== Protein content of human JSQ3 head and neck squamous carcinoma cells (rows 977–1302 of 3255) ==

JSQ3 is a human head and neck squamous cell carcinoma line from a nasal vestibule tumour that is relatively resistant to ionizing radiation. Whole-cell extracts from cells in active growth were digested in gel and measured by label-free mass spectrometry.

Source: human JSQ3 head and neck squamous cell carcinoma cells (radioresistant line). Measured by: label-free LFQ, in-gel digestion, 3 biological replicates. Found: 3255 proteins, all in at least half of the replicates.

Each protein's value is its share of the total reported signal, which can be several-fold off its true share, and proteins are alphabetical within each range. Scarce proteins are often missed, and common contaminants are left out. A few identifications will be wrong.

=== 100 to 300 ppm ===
ACSL3; ADSL; ALCAM; AP1G1; CAT; CDH3; CLINT1; CLIP1; CLPTM1; COPS4; CPSF6; CRK; CSRP2; CYC1; CYCS; DBN1; DDX18; DDX27; DNAJB11; DST; DTYMK; DYNLL1; EDC4; ERAP2; FAF2; FARSA; FKBP2; FXR1.
G3BP2; GMFB; GPRC5A; GTF2F2; HARS1; HUWE1; ITGA3; IVL; LYPLA1; MARCKSL1; MTHFD2; NARS1; NDUFS1; NHP2L1; NOMO1; NOP56; NRD1; OGDH; PDCL3; PFAS; PLP2; PRPF6; PXN; PYCR1; RAB21; RPA1; RPF2; RPRD1B.
S100A16; SARS; SBDS; SEC23IP; SEC24C; SEC31A; SEPT2; SNRPE; SNX3; SPAG9; SRRM1; STT3A; SUCLG2; SUGT1; TBCB; TECR; TES; THOP1; TMED5; TOP1; TSR1; TXNDC12; UBE2V2; USO1; VAMP3; VASP; ZC3H18; ZC3HAV1.

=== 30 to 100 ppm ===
AASDHPPT; ACADM; ACAT2; ACOT7; ACTN2; ADH5; AIFM1; AIP; AK1; AKT1S1; ANKRD35; ANXA11; AP2A1; AP3B1; API5; ARF5; ARPC5L; ASNA1; ATP6V1B2; ATP6V1C1; ATPAF1.
BCL2L13; BCLAF1; BID; BOP1; C11orf98; CAB39; CALD1; CAPS; CAPZA2; CARHSP1; CARS; CASP8; CBX5; CCAR1; CCDC124; CD109; CHCHD2; CHMP4A; CKMT1A; CNOT1; COPS6.
COPZ1; CORO1B; CPOX; CSNK1A1; CYB5R1; DAP3; DAZAP1; DCTN3; DDX19A; DDX24; DDX42; DDX47; DLAT; DNAJC7; DNM2; DNMT1; DRAP1; EBP; EDF1; EEF1E1; EHD2.
EIF1; EIF2AK2; EIF2B1; ELAC2; EPS8L2; ERLIN2; ESD; ESF1; EXOC4; FAHD1; FAU; FLII; FTSJ3; FUBP3; FXYD3; GALE; GBF1; GEMIN5; GFPT1; GFUS; GNL3.
GOLGA2; GRHPR; GSR; GSS; GSTK1; GSTM3; HADH; HAT1; HDAC1; HDHD5; HECTD1; HIBADH; HIBCH; HMGA2; HN1L; HSD17B12; HSDL2; HSPA2; ICAM1; IDE; IDH2.
IDH3B; IGF2BP1; INTS7; ITGAV; KPNA4; KPNA6; LACTB2; LAD1; LAMP1; LAMP2; LAP3; LGALS3BP; LMNB2; LONP1; LRPAP1; LUC7L3; M0QYT0; M6PR; MAP7D1; MCMBP; ME1.
MEAK7; MEMO1; MISP; MOGS; MRPL12; MRPS22; MRPS23; MRPS34; MRPS7; MSH2; MTAP; MTCL1; MTHFD1L; MTREX; MYDGF; MYG1; NAP1L4; NAPA; NAPRT; NAT10; NAXE.
Nbla03646; NCEH1; NFXL1; NHERF1; NHP2; NIPSNAP1; NPM3; NSDHL; NUDCD2; NUP50; OAS3; OSBP; PCYT1A; PDLIM5; PDS5A; PELP1; PFDN5; PIR; PITRM1; PKP3; PMPCA.
PNPO; PNPT1; POLR1C; PPA2; PPP3CA; PPP4R1; PQBP1; PREP; PRPF40A; PRPS1; PRRC2A; PSAP; PSMD5; PSME3IP1; PSPH; PTGES; PTPA; PTPN1; PURB; RAB18; RAB1B.
RAE1; RBBP4; RBM12; REEP5; RFC5; RNPS1; RPA2; RPS6KA1; RRAS2; RRM1; RRM2; RRP12; RRP15; RSU1; SART3; SCFD1; SEPTIN9; SH3GL1; SLC39A7; SMC1A; SMS.
SNRNP40; SNX12; SNX2; SRP68; STOML2; STRN; TBRG4; THUMPD1; TIMM50; TIPRL; TMEM109; TMEM33; TMEM40; TRAPPC3; TRIM29; TSFM; TST; TTN; TXLNA; TXNL1; UBE2S.
UBFD1; UBQLN1; UNC45A; VBP1; VPS26A; VTA1; WDR77; XPNPEP1; XPO7; YTHDF3; ZRANB2.